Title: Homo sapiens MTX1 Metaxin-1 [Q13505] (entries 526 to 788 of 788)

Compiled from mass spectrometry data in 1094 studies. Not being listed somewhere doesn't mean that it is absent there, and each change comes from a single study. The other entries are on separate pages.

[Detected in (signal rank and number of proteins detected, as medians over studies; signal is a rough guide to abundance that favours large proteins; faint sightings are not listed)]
- iPSC-derived midbrain progenitor cells	#3100 of 6700 (1 study)
- HPAC cells	#3000 of 6100 (1 study)
- HT-29 cells	#3200 of 7100 (6 studies, 1600 to 4000)
- MOLT-16 cells	#2200 of 3400 (1 study)
- osteosarcoma cells	#3200 of 7100 (1 study)
- olfactory bulb	#2200 of 3300 (1 study)
- brainstem organoids	#2100 of 3000 (1 study)
- Caki-2 cells	#2200 of 3300 (1 study)
- teratoma	#2200 of 3400 (1 study)
- Caki-1 cells	#2200 of 3400 (1 study)
- NLF cells	#2300 of 3600 (1 study)
- skin-derived mast cells	#2400 of 4100 (1 study)
- Flp-In 293 cells	#3300 of 7700 (1 study)
- substantia nigra	#2700 of 5000 (2 studies, 1900 to 3600)
- intestinal epithelial cell monolayers	#2800 of 5500 (1 study)
- SK-OV-3 cells	#2500 of 4400 (4 studies, 1900 to 2700)
- PEER cells	#2200 of 3400 (1 study)
- mature monocyte-derived dendritic cells	#2400 of 3800 (1 study)
- thyroid gland	#2500 of 4100 (2 studies, 2300 to 2600)
- dentate gyrus	#2700 of 4900 (1 study)
- iPSC-derived neural cells	#3500 of 8300 (1 study)
- LOUCY cells	#2300 of 3600 (1 study)
- white matter	#2800 of 5200 (2 studies, 2100 to 3500)
- platelets	#2300 of 3600 (2 studies, 1900 to 2700)
- Hs 578T cells	#2900 of 5600 (2 studies, 2500 to 3300)
- GP2d cells	#3100 of 6200 (1 study)
- neuroepithelial stem cells	#2200 of 3200 (1 study)
- MO3.13 cells	#2200 of 3200 (1 study)
- ALL-SIL cells	#2200 of 3300 (1 study)
- stem cell-derived islets	#2700 of 4700 (1 study)
- T24 cells	#2900 of 5700 (3 studies, 1500 to 4100)
- HSB-2 cells	#2200 of 3300 (1 study)
- cancer cell lines	#3200 of 6900 (2 studies, 2600 to 3900)
- HCT-15 cells	#3000 of 5900 (2 studies)
- bone marrow stromal stem cells	#2400 of 3700 (1 study)
- AsPC-1 cells	#3200 of 6700 (1 study)
- bone marrow mesenchymal stem cells	#2900 of 5500 (2 studies, 2100 to 3700)
- bone marrow plasma cells	#2800 of 4900 (2 studies, 1700 to 3900)
- U251 cells	#2900 of 5400 (3 studies, 2200 to 3000)
- A549 cells (Homo sapiens with Simian adenovirus Y25 with Severe acute respiratory syndrome coronavirus 2)	#3200 of 6400 (1 study)
- TEX cells	#3300 of 6800 (1 study)
- P12-ICHIKAWA cells	#2300 of 3300 (1 study)
- HFFF-TERT fibroblasts (Homo sapiens with Human betaherpesvirus 5)	#3300 of 7000 (2 studies, 3200 to 3500)
- brain organoids (Homo sapiens with Oropouche virus)	#2900 of 5200 (1 study)
- pelvis	#2900 of 5400 (1 study)
- head and neck squamous cell carcinoma tumor	#3800 of 9200 (1 study)
- colon	#2600 of 4400 (4 studies, 1900 to 2900)
- ileum	#2400 of 3500 (1 study)
- RC-K8 cells	#3600 of 7800 (1 study)
- meibomian gland carcinoma cells	#2500 of 3800 (1 study)
- DU145 cells	#3200 of 6200 (2 studies, 2300 to 4100)
- skull bone marrow	#2700 of 4300 (1 study)
- colorectal tumor	#2900 of 5100 (4 studies, 2100 to 4200)
- SW48 cells	#2400 of 3400 (1 study)
- differentiated neural progenitor cells	#3100 of 5900 (1 study)
- Tig120 fibroblasts	#2400 of 3500 (1 study)
- memory T cells	#3000 of 5500 (1 study)
- monocyte-derived mature dendritic cells	#2500 of 3900 (1 study)
- 1BR3-hTERT cells	#3500 of 7400 (1 study)
- HBEC3-KT cells	#2800 of 4600 (1 study)
- BT-549 cells	#3500 of 7200 (2 studies, 2200 to 4800)
- breast	#3300 of 6600 (2 studies, 3200 to 3400)
- VL-17A cells	#3200 of 6100 (1 study)
- ES-2 cells	#2800 of 4800 (1 study)
- epidermis of skin equivalent	#2500 of 3700 (1 study)
- peripheral blood mononuclear cells	#3200 of 6100 (4 studies, 2100 to 3900)
- pluripotent stem cell-derived neurons	#2600 of 4100 (1 study)
- femoral artery	#2500 of 3600 (1 study)
- HLE-B3 cells	#2800 of 4600 (1 study)
- synovial fibroblasts	#3200 of 6000 (1 study)
- mesenchymal stem cells	#2900 of 4800 (4 studies, 1700 to 4000)
- mature monocyte-derived dendritic cells (Homo sapiens with human herpesvirus 1)	#2500 of 3800 (1 study)
- monocyte-derived mature dendritic cells (Homo sapiens with Human alphaherpesvirus 1)	#2600 of 3900 (1 study)
- MEL202 R625G-DEG cells	#3700 of 7900 (1 study)
- renal proximal tubular epithelial cells (Homo sapiens with BK polyomavirus)	#3600 of 7500 (1 study)
- naive T cells	#3100 of 5400 (1 study)
- renal proximal tubular epithelial cells	#3600 of 7500 (1 study)
- Flp-In T-REx 293 cells	#3800 of 8300 (1 study)
- Ewing sarcoma cells	#3600 of 7300 (1 study)
- tonsil	#3000 of 5000 (1 study)
- iPSC-derived dopaminergic neurons	#3900 of 8800 (1 study)
- HFFF-TERT fibroblasts	#3500 of 6900 (2 studies, 3300 to 3800)
- embryoid bodies	#3600 of 7200 (1 study)
- ovarian clear cell carcinoma cells	#3300 of 6100 (1 study)
- giant cell tumor of bone cells	#3600 of 7000 (1 study)
- HaCaT cells (Homo sapiens with Human alphaherpesvirus 1)	#3300 of 5800 (1 study)
- NALM-6 cells	#3900 of 8100 (1 study)
- fibroblasts (Homo sapiens with human cytomegalovirus)	#3500 of 6600 (1 study)
- gingival fibroblasts (Homo sapiens with Human alphaherpesvirus 1)	#3100 of 5200 (1 study)
- SW1990 cells	#3600 of 7000 (1 study)
- midbrain organoids	#3500 of 6300 (1 study)
- skin	#3100 of 5000 (4 studies, 2400 to 3400)
- mesangial cells	#3700 of 6800 (1 study)
- HFFF-TERT fibroblasts (Homo sapiens with Vaccinia virus)	#3700 of 6900 (2 studies, 3400 to 3900)
- low-grade serous ovarian carcinoma cell lines	#3300 of 5500 (1 study)
- Panc 10.05 cells	#3300 of 5500 (1 study)
- bronchoalveolar lavage fluid	#3000 of 4600 (1 study)
- BeWo b30 cells	#2800 of 4000 (1 study)
- SUM159PT cells	#3300 of 5600 (5 studies, 2300 to 3700)
- CD34+ hematopoietic stem/progenitor cells	#3700 of 7000 (1 study)
- foreskin fibroblasts	#3800 of 7200 (1 study)
- osteoblasts	#3800 of 7100 (1 study)
- ovarian carcinoma	#3000 of 4400 (1 study)
- urothelial cells (Homo sapiens with BK polyomavirus)	#4000 of 7500 (1 study)
- T2 cells	#3200 of 4700 (1 study)
- stem cell-derived cerebral organoids	#3500 of 5600 (1 study)
- telencephalic organoids	#3600 of 5900 (1 study)
- urothelial cells	#4100 of 7500 (1 study)
- iPSC-derived astrocytes (Homo sapiens with JC polyomavirus)	#4100 of 7600 (1 study)
- SNU-C5 cells (Homo sapiens with Escherichia coli)	#4500 of 9100 (1 study)
- BJ-5ta cells	#3800 of 6400 (1 study)
- HFFF2 cells	#3900 of 6700 (1 study)
- HFFF2 cells (Homo sapiens with Human betaherpesvirus 5)	#4000 of 6800 (1 study)
- articular chondrocytes	#4200 of 7200 (1 study)
- CD4+CCR6+ T cells	#3500 of 5000 (1 study)
- SNU-C5 cells	#4500 of 8000 (1 study)
- THP-1 macrophages (Homo sapiens with Vaccinia virus)	#4300 of 7200 (1 study)
- HFFF-TERT fibroblasts (Homo sapiens with human cytomegalovirus)	#4500 of 7300 (1 study)
- TIG-3 cells	#4600 of 6700 (1 study)
- fibroblasts (Homo sapiens with Murine respirovirus)	#4900 of 7300 (1 study)

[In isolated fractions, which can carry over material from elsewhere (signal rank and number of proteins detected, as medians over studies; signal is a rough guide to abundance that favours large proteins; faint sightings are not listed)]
- SHEP21N cells, membranes	#220 of 3200 (1 study)
- P493-6 cells, membranes	#230 of 2700 (1 study)
- HCT116 cells, mitochondria	#190 of 1900 (2 studies, 130 to 250)
- NCI-H358 tumoroids, extracellular matrix extract	#240 of 2500 (1 study)
- SH-SY5Y cells, mitochondria	#290 of 3000 (1 study)
- HEK293T cells, mitochondria	#310 of 2800 (3 studies, 200 to 580)
- HEK293 cells, mitochondria	#370 of 3400 (5 studies, 270 to 600)
- HAP1 cells, mitochondria	#390 of 2700 (1 study)
- induced pluripotent stem cells, mitochondria-enriched membranes	#480 of 3300 (1 study)
- lung adenocarcinoma cell lines, membranes	#400 of 2200 (1 study)
- Caco-2 cells, membranes	#440 of 2600 (1 study)
- pancreatic cancer cell lines, nucleus	#530 of 2800 (1 study)
- K562 cells, mitochondria insoluble fraction	#520 of 2700 (1 study)
- U2OS cells, mitochondrial membranes	#620 of 3600 (1 study)
- MDS-L cells, nucleus	#540 of 2400 (1 study)
- SK-N-BE(2)-C cells, plasma membrane	#780 of 4900 (1 study)
- U2OS cells, mitochondria	#510 of 2100 (1 study)
- kidney tubulointerstitium, cellular fraction	#510 of 2000 (1 study)
- K562 cells, mitochondria	#670 of 3100 (1 study)
- SU-DHL-5 cells, chromatin	#690 of 3400 (1 study)
- HEK293T cells, REEP5-positive ER membrane vesicles	#730 of 3700 (1 study)
- glioblastoma cells, mitochondria-associated membranes	#1100 of 7500 (1 study)
- NCI-H358 cells in decellularized lung scaffold, extracellular matrix extract (Homo sapiens with Rattus norvegicus)	#700 of 3000 (1 study)
- PC-3 cells, membranes	#890 of 4600 (1 study)
- neuroblastoma xenograft, plasma membrane	#870 of 4300 (1 study)
- retinal pigment epithelium, mitochondria-enriched fraction	#860 of 4100 (1 study)
- SK-BR-3 cells, membranes	#690 of 2500 (1 study)
- retina, RIPA buffer extract	#940 of 4600 (1 study)
- PNT2 cells, membranes	#810 of 3000 (1 study)
- kidney organoids, extracellular matrix	#930 of 3500 (1 study)
- AMO-1 cells, cell surface	#920 of 3300 (2 studies, 880 to 970)
- IMR-5 cells, plasma membrane	#1100 of 4500 (1 study)
- SK-N-AS cells, plasma membrane	#1100 of 4400 (1 study)
- foreskin fibroblasts, nucleus	#1200 of 4500 (1 study)
- cerebral cortex, microvessels	#1500 of 6100 (1 study)
- HEK293T cells, microsomes	#1700 of 6400 (1 study)
- IMR-90 cells, soluble fraction	#1800 of 7100 (1 study)
- engineered vascular tissue, soluble extract	#2300 of 8100 (1 study)

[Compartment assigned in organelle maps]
- mitochondrion	U2OS cells, NCI-H1568 cells, NCI-H1975 cells, NCI-H2009 cells, NCI-H727 cells, Flp-In 293 cells, MRC-5 cells, fibroblasts, HFFF2 cells, liver, HEK293 cells, THP-1 cells, iNeurons, A549 cells

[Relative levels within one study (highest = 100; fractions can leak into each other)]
- HCC2157 cells 100, HCC1937 cells 79, MDA-MB-453 cells 75, MDA-MB-231 cells 66, down to HCC1599 cells 48
- hepatocytes 100, hepatic stellate cells 42, liver sinusoidal endothelial cells 22, Kupffer cells 22
- HL-60 cells 100, SKM-1 cells 84, PLB-985 cells 77, Kasumi-1 cells 72, down to SET-2 cells 32
- SK-MEL-3 cells 100, G-361 cells 86, SH-4 cells 75, SK-MEL-1 cells 66, down to A375 cells 45
- TT cells 100, SU.86.86 cells 96, KYSE-270 cells 73, COR-L24 cells 46
- Hep3B cells 100, HepG2 cells 100, PLC/PRF/5 cells 98, HuH-6 cells 94, down to PH5CH hepatocytes 49
- K562 cells 100, A431 cells 75, NCI-H1975 cells 72, Jurkat cells 68, down to SK-MEL-147 cells 40
- PANC-1 cells 100, HPAC cells 45, AsPC-1 cells 43, MIA PaCa-2 cells 42, down to SW1990 cells 30
- Hep3B cells 100, HepG2 cells 100, PLC/PRF/5 cells 98, Huh-6 cells 94, down to PH5CH cells 49
- astrocytes 100, GIN8 cells 87, GIN31 cells 80, GIN28 cells 41
- KURAMOCHI cells 100, OVSAHO cells 79, CaOV3 cells 76, NIH:OVCAR-3 cells 66, down to ES-2 cells 40
- fractions of HEK293T cells: whole 100, SEC61b-positive ER membrane vesicles 97, microsomes 38
- fractions of MDA-MB-231 cells: large extracellular vesicles 100, blebbisomes 76, motile vesicles 28, small extracellular vesicles 13

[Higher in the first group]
- ITM2B knockdown vs control [migrasomes purified from human 786-O renal carcinoma cells]: 1.6-fold (n=3)
- EBV infection (14 days) vs uninfected [primary B cells isolated from human peripheral blood and cultured]: 1.3-fold (n=3)
- EBV infection (28 days) vs uninfected [primary B cells isolated from human peripheral blood and cultured]: 1.4-fold (n=3)
- adipogenic differentiation (14 days) vs undifferentiated [human bone marrow-derived mesenchymal stromal cells expanded in culture]: 2.5-fold (n=5)
- triple-negative breast tumor vs matched adjacent non-tumor tissue [surgically resected breast tissue from patients with triple-negative breast cancer]: 1.8-fold (n=9)
- 30 days of differentiation vs undifferentiated stem cells [human neocortex-derived neuroepithelial stem cell cultures]: 1.7-fold (n=3)
- 60 days of differentiation vs undifferentiated stem cells [human neocortex-derived neuroepithelial stem cell cultures]: 2.2-fold (n=3)
- 90 days of differentiation vs undifferentiated stem cells [human neocortex-derived neuroepithelial stem cell cultures]: 2.1-fold (n=3)
- 120 days of differentiation vs undifferentiated stem cells [human neocortex-derived neuroepithelial stem cell cultures]: 2.2-fold (n=2)
- rosiglitazone vs solvent control [adipocytes differentiated in culture from stromal vascular fraction cells of human subcutaneous adipose tissue]: 1.6-fold (n=7)
- hypoxia (1% O2, 1 week) vs normoxia (21% O2) [human HEK293 wild-type cells]: 1.8-fold (n=3)
- MERS-CoV infection (24 h) vs mock [human Huh7 hepatoma cells]: 1.4-fold (n=3)
- day 60 vs day 5 of maturation, cTnC D65A mutant [human iPSC-derived cardiomyocytes]: 1.9-fold (n=3)
- day 5 vs day 0 of doxycycline-induced NGN3 differentiation [human NGN3-inducible iPSC-derived neurons (NGN3m line) differentiated in culture]: 2-fold (n=3)
- day 7 of differentiation vs day 0 iPSCs [human Ff-I01 iPSCs differentiated into hepatocyte-like cells in 2D culture]: 1.3-fold (n=3)
- day 13 of differentiation vs day 0 iPSCs [human Ff-I01 iPSCs differentiated into hepatocyte-like cells in 2D culture]: 1.4-fold (n=3)
- day 17 of differentiation vs day 0 iPSCs [human Ff-I01 iPSCs differentiated into hepatocyte-like cells in 2D culture]: 2-fold (n=2)
- day 21 of differentiation vs day 0 iPSCs [human Ff-I01 iPSCs differentiated into hepatocyte-like cells in 2D culture]: 1.7-fold (n=3)
- PMA vs untreated, in SNORD98-inactivated cells [human K562 cells with SNORD98 gene inactivated]: 1.5-fold (n=4)
- imatinib-resistant ImR vs parental K562, both drug-free [human K562 chronic myeloid leukemia cells and their imatinib-resistant derivative ImR]: 1.8-fold (n=4)
- CAF-induced MDSC vs immature dendritic cells [monocyte-derived myeloid cells from healthy human blood donors]: 1.7-fold (n=3)
- PRLX-93936 (500 nM, 10 h) vs DMSO [human PANC-1 pancreatic cancer cells]: 1.5-fold (n=3)
- 500 nM brequinar (7 days) vs DMSO [human PaTu-8902 pancreatic cancer cells]: 1.3-fold (n=3)
- 5 uM brequinar (24 h) vs DMSO [human PaTu-8988T pancreatic cancer cells]: 1.3-fold (n=3)
- day 8 vs day 0 of neuronal induction, 3D culture [human ReNcell neural stem cells differentiated into neurons]: 1.4-fold (n=2)
- day 18 vs day 0 of neuronal induction, 3D culture [human ReNcell neural stem cells differentiated into neurons]: 1.7-fold (n=2)
- retinoic acid in 10% FBS for 6 days vs undifferentiated [human SH-SY5Y neuroblastoma cells]: 1.7-fold (n=3)
- differentiation for 10 days vs undifferentiated, wild type [human SH-SY5Y neuroblastoma cells]: 2-fold (n=3)
- chronic vs acute stimulation at day 8 [in vitro stimulated primary human T cells]: 2.4-fold (n=3)
- PMA-differentiated M0 macrophages vs undifferentiated THP-1 monocytes [PMA-differentiated human THP-1 macrophages vs human THP-1 cells]: 2.4-fold (n=3)
- DON plus prostratin vs untreated [human U937 promonocytic cells]: 1.3-fold (n=3)

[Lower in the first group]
- BT-549 triple-negative breast cancer cells vs non-tumorigenic MCF-10A cells [human BT-549 breast cancer cells vs human MCF-10A breast epithelial cells]: 3-fold (n=9)
- HNF4A DNA-binding domain deletion vs wild type, at day 9 [hepatic progenitor cells (day 9 of differentiation) derived from human embryonic stem cells]: 1.6-fold (n=4)
- HNF4A DNA-binding domain deletion vs wild type, at day 16 [immature hepatocytes (day 16 of differentiation) derived from human embryonic stem cells]: 2.3-fold (n=4)
- 25 µM mitragynine (24 h) vs DMSO vehicle [human HT-29 colorectal adenocarcinoma cells]: 2.2-fold (n=5)
- 50 µM mitragynine (24 h) vs DMSO vehicle [human HT-29 colorectal adenocarcinoma cells]: 2-fold (n=5)
- MYLIP knockdown vs non-targeting control [lysosomes isolated by Lyso-IP from human K562 CRISPRi cells (total lysosomal extract)]: 1.4-fold (n=3)
- chromophobe renal cell carcinoma tumour vs adjacent healthy kidney tissue [adjacent non-tumour kidney tissue from patients with chromophobe renal cell carcinoma]: 1.7-fold (n=10)
- differentiation day 4 (96 h) vs proliferating myoblasts (day -1) [immortalized human KM155C25 skeletal muscle satellite cells]: 1.4-fold (n=3)
- lymphocyte-rich hepatocellular carcinoma vs adjacent normal tissue [formalin-fixed paraffin-embedded liver tissue from patients with hepatocellular carcinoma]: 2-fold (n=13)
- MDA-MB-231 triple-negative breast cancer cells vs non-tumorigenic MCF-10A cells [human MDA-MB-231 breast cancer cells vs human MCF-10A breast epithelial cells]: 2.1-fold (n=9)

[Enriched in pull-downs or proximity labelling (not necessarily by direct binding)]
- HA-EDEM2 pull-down vs empty vector pull-down [anti-HA pull-downs from human A375 melanoma cells]: 12-fold (n=3)
- TurboID-KCNK3 pull-down vs YFP or empty-vector control [streptavidin pull-downs of biotinylated proteins from human cells expressing TurboID constructs]: 2.1-fold (n=4)
- NDUFA9 pull-down vs mitochondrial-targeted control, empty vector, DMSO [streptavidin pull-downs of mitochondrial fractions from human cultured cells expressing TurboID (BF) fusions]: 2.1-fold (n=3)
- ATP5A pull-down vs mitochondrial-targeted control, empty vector, DMSO [streptavidin pull-downs of mitochondrial fractions from human cultured cells expressing TurboID (BF) fusions]: 2.6-fold (n=3)
- x-alk-IAA probe with UV vs without UV [neutravidin pull-downs of clicked probe-labeled proteins from human epithelial cancer cells]: quantified only in x-alk-IAA UV (n=4)
- wild-type Sec61b pull-down vs control pull-down [Sec61b pull-downs from human HEK293 cells]: quantified only in Sec61b WT (n=2)
- wild-type Sec61b pull-down with ER stress-inducing drug vs control pull-down [Sec61b pull-downs from human HEK293 cells]: quantified only in Sec61b WT + drug (n=2)
- FLAG-SFXN4 pull-down vs control pull-down [anti-FLAG pull-downs from human HEK293 cells]: 5-fold (n=3)
- FLAG-TOM20 pull-down vs control pull-down [anti-FLAG pull-downs of mitochondria from human HEK293 Flp-In T-REx cells]: 16-fold (n=4)
- anti-SSBP1 antibody vs control IgG [antibody-guided proximity-labeling pull-downs from human HEK293T cells]: 5.2-fold (n=3)
- anti-TOMM20 antibody vs control IgG [antibody-guided proximity-labeling pull-downs from human HEK293T cells]: 5.6-fold (n=3)
- Strep-tagged ubiquitin pull-down vs empty beads [Strep-Tactin pull-downs from human HEK293T whole cell extract]: quantified only in Ub wild type (n=3)
- TOMM22-FLAG pull-down vs empty vector control [anti-FLAG pull-downs from mitochondria of human HEK293T cells]: 4.5-fold (n=3)
- TOMM22-FLAG pull-down vs empty vector pull-down [anti-FLAG pull-downs from mitochondria of human HEK293T cells]: 7.8-fold (n=4)
- TOMM22-FLAG pull-down vs empty vector pull-down, both after tBu-PhoX crosslinking [anti-FLAG pull-downs from mitochondria of human HEK293T cells]: 21-fold (n=5)
- AFG3L2-His pull-down vs cells without His-tagged bait [anti-His pull-downs from human HEK293T Flp-In T-REx cells after DSP cross-linking and digitonin lysis]: 6.8-fold (n=4)
- AFG3L2 E408Q-His pull-down vs cells without His-tagged bait [anti-His pull-downs from human HEK293T Flp-In T-REx cells after DSP cross-linking and digitonin lysis]: 15-fold (n=4)
- mEGFP-SEC22B pull-down vs mEGFP alone pull-down [GFP-Trap pull-downs from lentivirally transduced human HUVECs]: 9.3-fold (n=3)
- Flag-UBL3 pull-down vs Flag empty vector [anti-FLAG pull-downs from human MDA-MB-231 cells]: quantified only in Flag-UBL3 (n=3)
- Flag-UBL3 pull-down vs Flag-UBL3 C113/114A mutant pull-down [anti-FLAG pull-downs from human MDA-MB-231 cells]: quantified only in Flag-UBL3 (n=3)
- 673A-Ald probe pull-down vs DMSO no-probe control [streptavidin pull-downs from human cells with doxycycline-induced NRAS Q61R expression after 14 days of senescence induction]: quantified only in 673A-Ald probe (n=4)
- NS2A BioID vs negative control [BioID proximity-labelled proteins from human T-REx HEK293 cells]: 7.8-fold (n=3)
- NS4A BioID vs negative control [BioID proximity-labelled proteins from human T-REx HEK293 cells]: 6-fold (n=4)
- GFP-FAM134B pull-down vs GFP alone [anti-GFP pull-downs from human U2OS cells]: 2.3-fold (n=3)
- APEX2-ULK1-K46I vs APEX2 alone, both tethered to mitochondria [APEX2 proximity-labelling streptavidin pull-downs from human U2OS Flp-In T-REx cells expressing mitochondria-anchored FRB-FIS1]: 6-fold (n=3)

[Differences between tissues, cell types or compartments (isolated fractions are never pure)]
- primary adipocytes vs stromal vascular fraction [Homo sapiens]: 1.5-fold higher (n=7)
- density fraction 7 (mitochondria-enriched EVs) vs fraction 4 (endo-lysosomal-enriched EVs) [extracellular vesicles isolated by density gradient from postmortem brain tissue of individuals with Alzheimer's disease]: 4.5-fold higher (n=8)
- membrane/organelle fraction vs cytosol, resting cells [Homo sapiens CD4+ T cells]: 3.8-fold higher (n=3)
- isolated cerebral vessels vs bulk cortical tissue [cortical brain tissue of healthy adult humans]: 2.6-fold higher (n=4)
- fibroblasts vs iPSCs [Homo sapiens]: 1.3-fold lower (n=3)
- nuclear vs cytoplasmic fraction, mock-infected [Homo sapiens foreskin fibroblasts]: 3.4-fold higher (n=3)
- HCT116 vs HCT15 cells, both with BSA vehicle [Homo sapiens]: 1.6-fold higher (n=6)
- nuclear fraction vs cytoplasmic fraction [Homo sapiens HEK293F cells]: 1.8-fold higher (n=4)
- microsomes vs cell lysate [human HEK293T cells expressing cleavable epitope-tagged SEC61b]: 2.6-fold lower (n=3)
- hepatic stellate cells vs hepatocytes [Homo sapiens]: 2.1-fold lower (n=3)
- HepG2 cells vs PH5CH hepatocytes [Homo sapiens]: 2-fold higher (n=3)
- HT-29 cells vs iPSCs [Homo sapiens]: 1.7-fold lower (n=3)
- neurites vs somata, wild-type ZNF804A [Homo sapiens iPSC-derived cortical neurons]: 1.7-fold lower (n=5)
- liver sinusoidal endothelial cells vs hepatocytes [Homo sapiens]: 3.9-fold lower (n=3)
- hSYN1::dTomato+ neurons vs SOX2::EGFP+ progenitors at day 60 [Homo sapiens]: 1.4-fold higher (n=3)
- hSYN1::dTomato+ neurons vs SOX2::EGFP+ progenitors at day 90 [Homo sapiens]: 1.4-fold higher (n=3)
- hSYN1::dTomato+ neurons vs SOX2::EGFP+ progenitors at day 120 [Homo sapiens]: 1.4-fold higher (n=3)
- RKO cells vs iPSCs [Homo sapiens]: 1.6-fold lower (n=3)
- skull vs pelvis [Homo sapiens]: 1.6-fold lower (n=15)

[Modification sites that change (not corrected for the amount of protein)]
- K227 acetylation (Q13505): KANSL2 knockout vs wild type [human JJN3 multiple myeloma cells]: 1.8-fold lower (n=4)
- S43 phosphorylation (Q13505): MRTX1257 (24 h) vs DMSO [human NCI-H358 lung cancer cells]: 1.5-fold higher (n=4)
- S87 phosphorylation (Q13505): copanlisib plus subasumstat (24 h) vs vehicle control (24 h) [human pancreatic ductal adenocarcinoma cells]: 1.8-fold higher (n=3)
- S9 phosphorylation (Q13505): 10% serum (10 min) vs untreated [human ML-1 cells]: 2.8-fold higher (n=4)
- T39 phosphorylation (A0A0C4DFQ1): DYRK1A(WT)-SFB overexpression vs parental [human RPE-1 retinal pigment epithelial cells]: 1.7-fold higher (n=4)
- T39 phosphorylation (A0A0C4DFQ1): kinase-dead DYRK1A(K188R)-SFB vs wild-type DYRK1A-SFB overexpression [human RPE-1 retinal pigment epithelial cells]: 2.3-fold lower (n=4)